## Salmo salar Cystatin-B (CYTB)

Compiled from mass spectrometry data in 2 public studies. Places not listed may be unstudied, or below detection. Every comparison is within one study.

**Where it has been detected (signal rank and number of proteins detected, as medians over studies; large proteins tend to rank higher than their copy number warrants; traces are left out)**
pituitary gland; #730 of 9400 (1 study)
skin mucus; #240 of 860 (1 study)
telencephalon; #1100 of 9700 (1 study)
optic tectum; #1300 of 9400 (1 study)
cerebellum; #1400 of 9300 (1 study)
medulla oblongata; #1400 of 9100 (1 study)